**Trypanosoma cruzi C4B63_95g12 (Nucleoside-diphosphate kinase) [A0A2V2UTA5]**

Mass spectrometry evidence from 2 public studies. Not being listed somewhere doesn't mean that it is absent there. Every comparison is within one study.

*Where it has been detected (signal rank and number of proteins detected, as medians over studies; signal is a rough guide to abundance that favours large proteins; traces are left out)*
cultured cells  no. 620 of 3200 (1 study)
trypomastigotes  no. 600 of 2300 (1 study)
cultured cells (Trypanosoma cruzi with Rattus norvegicus)  no. 1000 of 3100 (1 study)

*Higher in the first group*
metacyclic trypomastigotes vs epimastigotes — Trypanosoma cruzi Sylvio X10 metacyclic trypomastigotes purified from culture vs Trypanosoma cruzi Sylvio X10 epimastigotes from axenic culture — 2.3× (n=4)
cell-derived trypomastigotes vs epimastigotes — Trypanosoma cruzi Sylvio X10 cell culture-derived trypomastigotes from infected H9-C2 cardiomyocyte cultures vs Trypanosoma cruzi Sylvio X10 epimastigotes from axenic culture — 1.5× (n=4)